**FTSZ2-2 – Cell division protein FtsZ homolog 2-2, chloroplastic, Arabidopsis thaliana**

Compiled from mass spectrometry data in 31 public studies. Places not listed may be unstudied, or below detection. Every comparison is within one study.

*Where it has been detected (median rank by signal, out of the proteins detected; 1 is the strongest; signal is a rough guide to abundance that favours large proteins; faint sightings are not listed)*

- rosette; no. 800 of 4600 (2 studies, 500 to 1100)
- seedling; no. 1500 of 4700 (11 studies, middle half 1100 to 1900)
- leaf epidermis; no. 1700 of 3700 (1 study)
- leaf; no. 1500 of 3000 (7 studies, 910 to 2200)
- seedling (Arabidopsis thaliana with Actinacidiphila bryophytorum); no. 1400 of 2400 (1 study)
- leaf epidermis (Arabidopsis thaliana with Fusarium graminearum); no. 1700 of 3600 (1 study)
- seedling (Arabidopsis thaliana with Actinacidiphila cocklensis); no. 1400 of 2400 (1 study)
- shoot; no. 2300 of 4100 (4 studies, 1200 to 3900)
- whole plant; no. 2900 of 5400 (4 studies, 1700 to 4000)
- seed; no. 5100 of 7800 (1 study)

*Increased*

- 96 h white light vs 0 h (etiolated), in whole seedlings of Arabidopsis thaliana Col-0 grown 3 days in the dark: 3.3x (n=3)

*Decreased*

- pNHP2 line vs wild type, in leaves of 28-day-old Arabidopsis thaliana plants: 1.6x (n=3)
- carbon starvation vs control with carbon, in Arabidopsis thaliana Col-0 plants: 1.6x (n=4)
- nitrogen starvation vs control with nitrogen, in Arabidopsis thaliana Col-0 plants: 1.7x (n=4)
- carbon starvation vs control with carbon, in atg5 knockout, in Arabidopsis thaliana plants: 5.2x (n=4)
- nitrogen starvation vs control with nitrogen, in atg5 knockout, in Arabidopsis thaliana plants: 2.4x (n=4); this study has 3 more such comparisons